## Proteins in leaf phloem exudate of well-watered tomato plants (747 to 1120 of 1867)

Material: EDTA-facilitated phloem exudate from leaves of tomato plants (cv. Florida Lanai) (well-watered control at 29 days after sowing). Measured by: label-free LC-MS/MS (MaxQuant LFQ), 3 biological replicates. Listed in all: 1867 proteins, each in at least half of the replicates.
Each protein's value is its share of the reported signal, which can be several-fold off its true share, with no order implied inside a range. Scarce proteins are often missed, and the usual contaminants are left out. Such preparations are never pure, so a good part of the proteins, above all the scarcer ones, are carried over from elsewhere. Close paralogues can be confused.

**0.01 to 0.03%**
  Phosphoinositide phospholipase C (56B23-g7) [Q5GA63]
  UBIQUITIN_CONJUGAT_2 domain-containing protein (A0A3Q7E8N9)
  Nectarin-1 (A0A3Q7EJ56)
  3-hydroxyisobutyryl-CoA hydrolase (A0A3Q7EKQ5)
  Importin N-terminal domain-containing protein (A0A3Q7ELJ8)
  Peptidase A1 domain-containing protein (A0A3Q7ELT8)
  Peptidase A1 domain-containing protein (A0A3Q7EM11)
  2-C-methyl-D-erythritol 4-phosphate cytidylyltransferase, chloroplastic (A0A3Q7ER22)
  ATP-synt_ab_N domain-containing protein (A0A3Q7EUT1)
  RRM domain-containing protein (A0A3Q7EXW0)
  Patatin (A0A3Q7F1E6)
  Uncharacterized protein (A0A3Q7F2I8)
  Uncharacterized protein (A0A3Q7F764)
  Glucose-6-phosphate 1-epimerase (A0A3Q7F7C5)
  Amine oxidase domain-containing protein (A0A3Q7F7L6)
  galactinol--sucrose galactosyltransferase (A0A3Q7F885)
  CRM domain-containing protein (A0A3Q7F9W6)
  Cytochrome c domain-containing protein (A0A3Q7F9X5)
  Peptidase M16 N-terminal domain-containing protein (A0A3Q7FAU0)
  Neutral ceramidase (A0A3Q7FD22)
  alpha-L-fucosidase (A0A3Q7FFW4)
  PSII_BNR domain-containing protein (A0A3Q7FFY2)
  Cytochrome b5 heme-binding domain-containing protein (A0A3Q7FHJ9)
  Signal recognition particle subunit SRP68 (A0A3Q7FJR4)
  PDZ domain-containing protein (A0A3Q7FMY9)
  Cysteine proteinase inhibitor (A0A3Q7FN94)
  Cell division cycle protein 48 homolog (A0A3Q7FPG0)
  Uncharacterized protein (A0A3Q7FPS8)
  L-threonate dehydrogenase (A0A3Q7FSK2)
  Serine-threonine kinase receptor-associated protein (A0A3Q7FUV3)
  WD_REPEATS_REGION domain-containing protein (A0A3Q7FW21)
  AAA domain-containing protein (A0A3Q7FWM7)
  Cyclin N-terminal domain-containing protein (A0A3Q7FWS2)
  Cytochrome c oxidase subunit 6b-1 (A0A3Q7G500)
  SCP2 domain-containing protein (A0A3Q7G6N7)
  glucan endo-1,3-beta-D-glucosidase (A0A3Q7G7D3)
  Uncharacterized protein (A0A3Q7G7M0)
  DUF538 domain-containing protein (A0A3Q7GG46)
  Beta-hexosaminidase (A0A3Q7GKR4)
  Uncharacterized protein (A0A3Q7GLS8)
  Bin3-type SAM domain-containing protein (A0A3Q7GMT7)
  Uncharacterized protein (A0A3Q7GNI1)
  Uncharacterized protein (A0A3Q7GQT9)
  Importin N-terminal domain-containing protein (A0A3Q7GW39)
  Acyl-[acyl-carrier-protein] desaturase (A0A3Q7GWX9)
  Translation elongation factor EFTu/EF1A C-terminal domain-containing protein (A0A3Q7H0E4)
  RanBD1 domain-containing protein (A0A3Q7H113)
  Transmembrane 9 superfamily member (A0A3Q7H3G4)
  4-coumarate--CoA ligase (A0A3Q7H4X3)
  HABP4_PAI-RBP1 domain-containing protein (A0A3Q7HKI8)
  Uncharacterized protein (A0A3Q7HTM2)
  C2 domain-containing protein (A0A3Q7HVV1)
  Ribosomal_L16 domain-containing protein (A0A3Q7HXY7)
  Uncharacterized protein (A0A3Q7HZ41)
  Usp domain-containing protein (A0A3Q7I0B5)
  1,2-dihydroxy-3-keto-5-methylthiopentene dioxygenase (A0A3Q7I7R7)
  Protein kinase domain-containing protein (A0A3Q7I9A3)
  Cytochrome P450 (A0A3Q7IA85)
  acyl-CoA oxidase (A0A3Q7IB30)
  Methylthioribose-1-phosphate isomerase (A0A3Q7IGT1)
  RNA helicase (A0A3Q7IIB9)
  Damage-control phosphatase ARMT1-like metal-binding domain-containing protein (A0A3Q7IIH8)
  Non-specific lipid-transfer protein (A0A3Q7IKQ0)
  Histone H2B (A0A3Q7IPZ4)
  RRM domain-containing protein (A0A3Q7ISK0)
  Glutathione reductase (A0A3Q7J0B1)
  Histone H2A (A0A3Q7J176)
  Histone H2A (A0A3Q7J265)
  Maintenance of Photosystem II under High light 2 C-terminal domain-containing protein (A0A3Q7J366)
  PMR5N domain-containing protein (A0A3Q7J5B1)
  Phosphoenolpyruvate carboxylase (A0A3Q7J5K6)
  Water stress and hypersensitive response domain-containing protein (A0A3Q7J5Z0)
  FBPase domain-containing protein (A0A3Q7JAE3)
  Uncharacterized protein (A0A3Q7JCI8)
  Pyruvate kinase (A0A3Q7JI81)
  Uncharacterized protein (A0A494G9G5)
  Acetyl-CoA C-acetyltranferase 1 (ACAT1) [A0A3Q7GJA8]
  Alcohol dehydrogenase 2 (ADH2) [P28032]
  Aldedh domain-containing protein (ALDH2B7a) [A0A3Q7FSE5]
  Lipoyl-binding domain-containing protein (alpha-kGDH) [A0A3Q7J1A5]
  Acylsugar acylhydrolase 1 (ASH1) [K4C1J7]
  Defensin-like protein (B1N678)
  Chlorophyll a-b binding protein 1B, chloroplastic (CAB1B) [P07370]
  Cytochrome b5 heme-binding domain-containing protein (CB5-A) [A0A3Q7FK75]
  Basic 30 kDa endochitinase (CHI9) [Q05538]
  Plastid lipid associated protein CHRC (ChrC) [Q0ZPA3]
  Thylakoid lumenal 29 kDa protein, chloroplastic (CLEB3J9) [Q9THX6]
  Chorismate synthase 1, chloroplastic (CS1/CS2) [Q42884]
  Putative 3,4-dihydroxy-2-butanone kinase (DHBK) [O04059]
  Eukaryotic translation initiation factor 6 (EIF6) [A0A3Q7E6Y7]
  Peptidylprolyl isomerase (FKBP62b) [A0A3Q7I412]
  Glutamine synthetase (gts1) [A0A3Q7FXP7]
  3-hydroxy-3-methylglutaryl coenzyme A synthase (HMGS1) [A0A3Q7IPS6]
  Heat shock cognate 70 kDa protein 2 (HSC-2) [P27322]
  Uncharacterized protein (HSP17.6) [Q9SYV0]
  Non-specific lipid-transfer protein (K4D1U9)
  Lemir (Lemir) [O48625]
  Sorbitol related enzyme (LeSDH) [Q3C2L6]
  Succinate-semialdehyde dehydrogenase (LeSSADH) [B1Q3F8]
  Hop-interacting protein THI032 (LOC101055519) [G8Z261]
  Hop-interacting protein THI111 (LOC101055529) [G8Z278]
  Delta-1-pyrroline-5-carboxylate synthase (LOC101244293) [A0A3Q7GTM3]
  AAI domain-containing protein (LOC101244981) [A0A3Q7HSL7]
  S-adenosylmethionine synthase (LOC101245012) [A0A3Q7IMD9]
  PHB domain-containing protein (LOC101245344) [A0A3Q7FRW6]
  Dihydrolipoyl dehydrogenase (LOC101245444) [A0A3Q7JEN8]
  Isovaleryl-CoA dehydrogenase (LOC101245553) [A0A3Q7H2A5]
  Elongation factor Ts, mitochondrial (LOC101245558) [A0A3Q7H5X9]
  AAA domain-containing protein (LOC101245649) [A0A3Q7GHE2]
  Ribosomal protein (LOC101245686) [A0A3Q7E9H4]
  Pectinesterase (LOC101245713) [A0A3Q7IQ29]
  Protein CDI (LOC101245769) [A0A3Q7GXG0]
  Protein ECERIFERUM 26-like (LOC101245886) [A0A3Q7IA36]
  Costars domain-containing protein (LOC101245913) [A0A3Q7IW61]
  Alpha-galactosidase (LOC101245945) [A0A3Q7GGD9]
  T-complex protein 1 subunit gamma (LOC101246428) [A0A3Q7GLM4]
  dihydrolipoyl dehydrogenase (LOC101246429) [A0A3Q7GLT1]
  Importin N-terminal domain-containing protein (LOC101246483) [A0A3Q7FF18]
  PKS_ER domain-containing protein (LOC101246511) [A0A3Q7FGN3]
  Methyltransf_11 domain-containing protein (LOC101246730) [A0A3Q7HTJ3]
  X8 domain-containing protein (LOC101246798) [A0A3Q7J641]
  T-complex protein 1 subunit eta (LOC101247034) [A0A3Q7GYZ2]
  Arogenate dehydratase (LOC101247331) [A0A3Q7HW60]
  Epimerase domain-containing protein (LOC101247451) [A0A3Q7E9J6]
  superoxide dismutase (LOC101248277) [A0A3Q7FLN4]
  Alpha-1,4 glucan phosphorylase (LOC101248295) [A0A3Q7GCI2]
  MPN domain-containing protein (LOC101248688) [A0A3Q7HZ04]
  Proteasome subunit beta (LOC101248875) [A0A3Q7GHJ1]
  beta-ketoacyl-[acyl-carrier-protein] synthase III (LOC101249057) [A0A3Q7GCR0]
  ACT domain-containing protein (LOC101249372) [A0A3Q7H036]
  Glyceraldehyde-3-phosphate dehydrogenase (LOC101249445) [A0A3Q7JD76]
  60S acidic ribosomal protein P1 (LOC101249479) [A0A3Q7E7T6]
  Omega-hydroxypalmitate O-feruloyl transferase (LOC101249696) [A0A3Q7IQR1]
  Fe2OG dioxygenase domain-containing protein (LOC101249699) [A0A3Q7JJW7]
  Uncharacterized protein (LOC101249702) [A0A3Q7IUI9]
  Proteasome subunit beta (LOC101250118) [A0A3Q7GNB3]
  Ribosomal_L6e_N domain-containing protein (LOC101250600) [A0A3Q7GMA5]
  PDZ domain-containing protein (LOC101250650) [A0A3Q7F9P6]
  Aconitase_C domain-containing protein (LOC101250813) [A0A3Q7GXH5]
  4-alpha-glucanotransferase (LOC101250983) [A0A3Q7GX01]
  Inhibitor I9 domain-containing protein (LOC101251389) [A0A3Q7GYW4]
  Peroxidase (LOC101251503) [A0A3Q7HVX4]
  Cupin_5 domain-containing protein (LOC101251550) [A0A3Q7J3Y8]
  Uncharacterized protein (LOC101251683) [A0A3Q7GML5]
  Abhydrolase_3 domain-containing protein (LOC101251935) [A0A3Q7IH80]
  ribose-phosphate diphosphokinase (LOC101252123) [A0A3Q7IBY7]
  Uncharacterized protein (LOC101252198) [A0A3Q7IA56]
  Ribosomal_L14e domain-containing protein (LOC101252219) [A0A3Q7J0J5]
  NAB domain-containing protein (LOC101252615) [A0A3Q7ING1]
  60S ribosomal protein L32 (LOC101253152) [A0A3Q7F2B5]
  Str_synth domain-containing protein (LOC101253341) [A0A3Q7F769]
  Uncharacterized protein (LOC101253367) [A0A3Q7FU38]
  Aldo_ket_red domain-containing protein (LOC101254135) [A0A3Q7ERS3]
  Uncharacterized protein (LOC101254260) [A0A3Q7ITY0]
  Glyco_hydro_19_cat domain-containing protein (LOC101254426) [A0A3Q7I958]
  RRM domain-containing protein (LOC101254436) [A0A3Q7JFQ6]
  GFO_IDH_MocA domain-containing protein (LOC101255180) [A0A3Q7JC72]
  Ubiquitin-like domain-containing protein (LOC101255333) [A0A3Q7EJL6]
  Heme-binding protein 2 (LOC101255814) [A0A3Q7HG98]
  Eukaryotic translation initiation factor 3 subunit F (LOC101255947) [A0A3Q7ISL4]
  Protein SPIRAL1-like 3 (LOC101256145) [A0A3Q7FB09]
  Tryptophan synthase (LOC101256529) [A0A3Q7J5P7]
  VHS domain-containing protein (LOC101256571) [A0A3Q7FN52]
  AA_TRNA_LIGASE_II domain-containing protein (LOC101257168) [A0A3Q7H4V4]
  Cytochrome b-c1 complex subunit Rieske, mitochondrial (LOC101257727) [A0A3Q7JLM2]
  Protein disulfide-isomerase (LOC101257830) [A0A3Q7IZQ5]
  Lipase_GDSL domain-containing protein (LOC101257899) [A0A3Q7ENX2]
  TPM_phosphatase domain-containing protein (LOC101258104) [A0A3Q7EN13]
  Glycosyltransferase (LOC101258120) [A0A3Q7F5R7]
  Pectinesterase (LOC101258375) [A0A3Q7GVZ8]
  Semialdhyde_dh domain-containing protein (LOC101258686) [A0A3Q7EQJ0]
  Protein SSUH2 homolog (LOC101259068) [A0A3Q7I0J3]
  Guanosine nucleotide diphosphate dissociation inhibitor (LOC101259410) [A0A3Q7J5Z9]
  26S proteasome non-ATPase regulatory subunit 1 homolog (LOC101259750) [A0A3Q7HGF9]
  leucine--tRNA ligase (LOC101260692) [A0A3Q7EZK3]
  Pyruvate kinase (LOC101261160) [A0A3Q7I8G1]
  EGF_CA domain-containing protein (LOC101261176) [A0A3Q7IJ81]
  Uncharacterized protein (LOC101261389) [A0A3Q7IZU0]
  arginine--tRNA ligase (LOC101261392) [A0A3Q7J2Z9]
  Importin subunit alpha (LOC101261940) [A0A3Q7IHL0]
  Prohibitin (LOC101261982) [A0A3Q7JIS6]
  Reticulon-like protein (LOC101262660) [A0A3Q7EM48]
  PLAT domain-containing protein (LOC101262805) [A0A3Q7G505]
  Ribosomal_L18_c domain-containing protein (LOC101262823) [A0A3Q7H274]
  Serine hydroxymethyltransferase (LOC101263138) [A0A3Q7HN29]
  Ligase_CoA domain-containing protein (LOC101263147) [A0A3Q7EYC4]
  Eukaryotic translation initiation factor 3 subunit G (LOC101263343) [A0A3Q7HSR7]
  Hydroxyphenylpyruvate reductase (LOC101263391) [A0A3Q7FVL0]
  PCI domain-containing protein (LOC101263403) [A0A3Q7G5A7]
  Patellin-3 (LOC101263525) [A0A3Q7GYN8]
  Uncharacterized protein (LOC101263954) [A0A3Q7FBU4]
  Gnk2-homologous domain-containing protein (LOC101264067) [A0A3Q7I9B1]
  Annexin D4-like (LOC101264862) [A0A3Q7EM80]
  Glucose-6-phosphate 1-epimerase (LOC101265043) [A0A3Q7H8W4]
  Ribosomal_L18e/L15P domain-containing protein (LOC101265118) [A0A3Q7FRG1]
  Usp domain-containing protein (LOC101265203) [A0A3Q7FDE7]
  glutathione transferase (LOC101265520) [A0A3Q7JBS2]
  PB1 domain-containing protein (LOC101265728) [A0A3Q7G986]
  WD_REPEATS_REGION domain-containing protein (LOC101265789) [A0A3Q7FW84]
  Uncharacterized protein (LOC101265903) [A0A3Q7J9R5]
  Stress-response A/B barrel domain-containing protein (LOC101266335) [A0A3Q7GPD2]
  protein disulfide-isomerase (LOC101266349) [A0A3Q7HDI6]
  FabA domain-containing protein (LOC101266461) [A0A3Q7ER18]
  Proteasome subunit beta (LOC101266585) [K4BB06]
  NTF2 domain-containing protein (LOC101266683) [A0A3Q7FC69]
  cAMP-regulated phosphoprotein 19-related protein (LOC101266760) [A0A3Q7EL82]
  Eukaryotic translation initiation factor 3 subunit B (LOC101267059) [A0A3Q7EK17]
  T-complex protein 1 subunit alpha (LOC101267060) [A0A3Q7EK01]
  Vac14_Fab1_bd domain-containing protein (LOC101267244) [A0A3Q7GXD1]
  M20_dimer domain-containing protein (LOC101267549) [A0A3Q7HTY1]
  Galactokinase (LOC101267552) [A0A3Q7EEN4]
  Str_synth domain-containing protein (LOC101267781) [A0A3Q7J8Q2]
  PKS_KS domain-containing protein (LOC101267959) [A0A3Q7F246]
  DUF7903 domain-containing protein (LOC101268176) [A0A3Q7G4I6]
  Glutamine amidotransferase type-1 domain-containing protein (LOC101268249) [A0A3Q7FPU6]
  ATP-synt_DE_N domain-containing protein (LOC101268282) [A0A3Q7GLC8]
  Peptidase A1 domain-containing protein (LOC101268338) [A0A3Q7F6J3]
  B5 domain-containing protein (LOC101268498) [A0A3Q7E8X9]
  Ribosomal_L18e/L15P domain-containing protein (LOC101268580) [A0A3Q7GZ10]
  Lipoyl-binding domain-containing protein (LOC101268590) [A0A3Q7HIF6]
  AB hydrolase-1 domain-containing protein (LOC101268869) [A0A3Q7GPY6]
  Uncharacterized protein (LOC104645946) [A0A3Q7F0I8]
  Inos-1-P_synth domain-containing protein (LOC543809) [A0A3Q7GNM9]
  UDP-glucose:protein transglucosylase-like protein SlUPTG1 (LOC543938) [Q6IV07]
  Uncharacterized protein (LOC544001) [Q40129]
  LRR protein (LRP) [Q96477]
  Methylketone synthase Id (MKS1d) [E0YCS6]
  Methionine sulfoxide reductase A4 (MSRA4) [G3K2M4]
  N-acetylglutamate-5-P reductase (NAGPR) [K4B381]
  Luminal-binding protein (P49118)
  Serine protease (p69d) [O82007]
  Plastidic glucose transporter 1 (pGlcT1) [K4BBC4]
  Plasmamembrane intrinsic protein 13 (PIP1-3) [K4DFV3]
  Phospholipase D (PLDa3) [Q9FR61]
  Photosystem I iron-sulfur center (psaC) [Q2MID6]
  Adenylosuccinate synthetase, chloroplastic (PURA) [A0A3Q7IKN3]
  Putative dehydrogenase (PYD1A) [Q8H6B5]
  Glycosyltransferase (Q8RXA4)
  Eukaryotic translation initiation factor 5A-3 (Q9AXQ4)
  Eukaryotic translation initiation factor 5A-2 (Q9AXQ5)
  Large ribosomal subunit protein eL38 (RPL38) [P46291]
  AAA domain-containing protein (RPT4a) [A0A3Q7ETU0]
  SBT1 protein (SBT1) [P93204]
  Xyloglucan endotransglucosylase/hydrolase (SlXTH15) [A0A3Q7FI29]
  Threonine dehydratase 1 biosynthetic, chloroplastic (TD1) [A0FKE6]

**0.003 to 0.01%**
  Sugar phosphate transporter domain-containing protein (A0A3Q7E903)
  5-methyltetrahydropteroyltriglutamate--homocysteine S-methyltransferase (A0A3Q7E9H1)
  Uncharacterized protein (A0A3Q7EIH8)
  Prefoldin subunit 4 (A0A3Q7EMC7)
  3-hydroxyisobutyrate dehydrogenase-like 1, mitochondrial (A0A3Q7ENB7)
  Uncharacterized protein (A0A3Q7EQ62)
  PEROXIDASE_4 domain-containing protein (A0A3Q7EU63)
  AB hydrolase-1 domain-containing protein (A0A3Q7EZJ3)
  NTF2 domain-containing protein (A0A3Q7F190)
  Uncharacterized protein (A0A3Q7F1H5)
  Phospholipase A1 (A0A3Q7F3B5)
  Rhodanese domain-containing protein (A0A3Q7F5X4)
  Eukaryotic translation initiation factor 3 subunit C (A0A3Q7F9G4)
  PPIase cyclophilin-type domain-containing protein (A0A3Q7FAE2)
  methylmalonate-semialdehyde dehydrogenase (CoA acylating) (A0A3Q7FBR1)
  RRM domain-containing protein (A0A3Q7FFB2)
  BAG domain-containing protein (A0A3Q7FL82)
  ADK_lid domain-containing protein (A0A3Q7FPB3)
  Rhodanese domain-containing protein (A0A3Q7FRE5)
  AIPP2-like SPOC-like domain-containing protein (A0A3Q7FYL2)
  40S ribosomal protein S21 (A0A3Q7G7P4)
  HECT-type E3 ubiquitin transferase (A0A3Q7G962)
  glutathione transferase (A0A3Q7GC82)
  Thylakoid lumenal 15 kDa protein 1, chloroplastic (A0A3Q7H0S6)
  NTF2 domain-containing protein (A0A3Q7H2F5)
  Carbamoyl phosphate synthase arginine-specific large chain, chloroplastic (A0A3Q7H3D4)
  CarbpepA_inh domain-containing protein (A0A3Q7H7C0)
  RNA helicase (A0A3Q7HMP2)
  Phytocyanin domain-containing protein (A0A3Q7HR33)
  Pectate lyase superfamily protein domain-containing protein (A0A3Q7HTZ6)
  PCI domain-containing protein (A0A3Q7HUN1)
  Uncharacterized protein (A0A3Q7HUP2)
  tRNA-binding domain-containing protein (A0A3Q7I1F3)
  coproporphyrinogen oxidase (A0A3Q7I9A2)
  Uncharacterized protein (A0A3Q7IA95)
  Proteasome endopeptidase complex (A0A3Q7IB13)
  TPT domain-containing protein (A0A3Q7IBM9)
  Epimerase domain-containing protein (A0A3Q7IFK3)
  Heparanase-like protein 3 (A0A3Q7INV1)
  ABC transporter domain-containing protein (ABCI6) [A0A3Q7GSA0]
  Acetyl-coenzyme A carboxylase carboxyl transferase subunit beta, chloroplastic (accD) [Q2MI91]
  Glycine cleavage system H protein (ADH11A4a) [A0A3Q7HKE8]
  AGO4A (AGO4A) [K4AT92]
  ATP synthase epsilon chain, chloroplastic (atpE) [Q2MII1]
  BURP domain-containing protein (B2ZPK7)
  Biotin carboxyl carrier protein of acetyl-CoA carboxylase (BCCP1) [Q84T86]
  Carbonic anhydrase (ca1) [Q5NE21]
  Chlorophyll a-b binding protein 13, chloroplastic (CAB13) [P27489]
  GDP-mannose 3,5-epimerase (GME2) [C6K2L0]
  RRM domain-containing protein (GRP1) [L7Q568]
  Glucan water dikinase (GWD) [B5B3R3]
  Histone H2B.1 (H2B-1) [O65821]
  Inositol monophosphatase 3 (IMP3) [P54928]
  Uncharacterized protein (K4DEG9)
  Succinic semialdehyde reductase isofom2 (LeSSR2) [B1Q3F7]
  UBX domain-containing protein (LOC101244402) [A0A3Q7HVR7]
  Alpha-L-arabinofuranosidase B arabinose-binding domain-containing protein (LOC101244563) [A0A3Q7JF75]
  OMPdecase domain-containing protein (LOC101244927) [A0A3Q7J0E0]
  Gnk2-homologous domain-containing protein (LOC101245329) [A0A3Q7JR76]
  Uncharacterized protein (LOC101245471) [A0A3Q7H5D1]
  PCI domain-containing protein (LOC101245654) [A0A3Q7GJV0]
  Phragmoplastin (LOC101246142) [A0A3Q7GIC1]
  Malic enzyme (LOC101246159) [A0A3Q7HIS1]
  Methyltransferase (LOC101246361) [A0A3Q7HJ98]
  Large ribosomal subunit protein uL3c (LOC101247532) [A0A3Q7GRY3]
  Aldose 1-epimerase (LOC101249166) [A0A3Q7FPQ1]
  APH domain-containing protein (LOC101249769) [A0A3Q7ESA9]
  Voltage-dependent anion-selective channel protein (LOC101250327) [A0A3Q7EA80]
  DUF3700 domain-containing protein (LOC101253225) [A0A3Q7EHY8]
  glutathione transferase (LOC101253468) [K4DH15]
  Uncharacterized protein (LOC101253501) [A0A3Q7H255]
  GRAM domain-containing protein (LOC101253700) [A0A3Q7H727]
  PHB domain-containing protein (LOC101254460) [A0A3Q7FMF5]
  UDP-glucose 4-epimerase (LOC101254509) [A0A3Q7HUH9]
  GOLD domain-containing protein (LOC101255446) [A0A3Q7IIJ5]
  CS domain-containing protein (LOC101255475) [A0A3Q7FN48]
  ATP synthase subunit epsilon, mitochondrial (LOC101255896) [A0A3Q7GV19]
  HABP4_PAI-RBP1 domain-containing protein (LOC101255921) [A0A3Q7EJL3]
  RNA helicase (LOC101256152) [A0A3Q7IVC4]
  GST C-terminal domain-containing protein (LOC101256346) [A0A3Q7F2Y7]
  Superoxide dismutase (LOC101256386) [A0A3Q7GSL2]
  Proteasome subunit beta (LOC101256394) [A0A3Q7H5A6]
  CoA carboxyltransferase C-terminal domain-containing protein (LOC101256513) [A0A3Q7HZ02]
  dynamin GTPase (LOC101256548) [A0A3Q7IVH1]
  PPM-type phosphatase domain-containing protein (LOC101256968) [A0A3Q7G6Z5]
  Alpha-glucosidase (LOC101256971) [A0A3Q7GFG8]
  Uncharacterized protein (LOC101257160) [A0A3Q7GE81]
  KH type-2 domain-containing protein (LOC101257282) [A0A3Q7HBR5]
  PNP_UDP_1 domain-containing protein (LOC101257326) [A0A3Q7IQA5]
  Haloacid dehalogenase-like hydrolase domain-containing protein Sgpp (LOC101258396) [A0A3Q7HU67]
  CBS domain-containing protein (LOC101259199) [A0A3Q7ES92]
  MPN domain-containing protein (LOC101259629) [A0A3Q7GAC5]
  Serine hydroxymethyltransferase (LOC101259725) [A0A3Q7JE99]
  6,7-dimethyl-8-ribityllumazine synthase (LOC101259864) [A0A3Q7HLY1]
  DUF953 domain-containing protein (LOC101259890) [A0A3Q7IET1]
  Acyl-CoA-binding domain-containing protein (LOC101260594) [A0A3Q7IR77]
  C-CAP/cofactor C-like domain-containing protein (LOC101261178) [A0A3Q7JFF5]
  Uncharacterized protein (LOC101261728) [A0A3Q7HF41]
  Ribosomal_L6e_N domain-containing protein (LOC101262004) [A0A3Q7FXU4]
  Cytochrome b-c1 complex subunit 7 (LOC101262441) [A0A3Q7IKC4]
  Lipoyl-binding domain-containing protein (LOC101263617) [A0A3Q7GST8]
  Ras-related protein RABA2a (LOC101263852) [A0A3Q7EQ24]
  Glycosyltransferase (LOC101264272) [A0A3Q7IMM1]
  V-type proton ATPase subunit (LOC101264386) [A0A3Q7IM60]
  inorganic diphosphatase (LOC101264469) [A0A3Q7IG81]
  ACT domain-containing protein (LOC101264587) [A0A3Q7JLU5]
  Uncharacterized protein (LOC101265231) [A0A3Q7G860]
  X8 domain-containing protein (LOC101265618) [A0A3Q7J5D6]
  Glutaredoxin domain-containing protein (LOC101265835) [A0A3Q7H1V8]
  Thioredoxin (LOC101265882) [A0A3Q7FRV3]
  FMN_red domain-containing protein (LOC101266071) [A0A3Q7F6C7]
  ubiquitinyl hydrolase 1 (LOC101266987) [A0A3Q7IM75]
  Uncharacterized protein (LOC101267245) [A0A3Q7GWM7]
  Adenylyl cyclase-associated protein (LOC101267359) [A0A3Q7IGH0]
  ATP-dependent Clp protease proteolytic subunit (LOC101267919) [A0A3Q7HRB1]
  Ribosomal_L7Ae domain-containing protein (LOC101268144) [A0A3Q7F720]
  Pectinesterase (LOC101268168) [A0A3Q7FLZ2]
  Abscisic acid receptor PYL1 (LOC101268417) [A0A3Q7HTY9]
  Thioredoxin domain-containing protein (LOC101268617) [A0A3Q7IBR9]
  AA_TRNA_LIGASE_II domain-containing protein (LOC101268820) [A0A3Q7FAJ4]
  Malate dehydrogenase (mMDH) [Q645N1]
  Importin subunit alpha (O22478)
  Histone H1 (P37218)
  Prephenate aminotransferase (PAT) [E5LBC4]
  Aspartic protease (Q40140)
  Small ribosomal subunit protein uS3c (rps3) [Q2MIE9]
  Succinate--CoA ligase [ADP-forming] subunit alpha-1, mitochondrial (SCOA) [Q8GTQ9]
  Beta-galactosidase (TBG7) [A2JGX1]
  Sesquiterpene synthase 9 (TPS9) [O64961]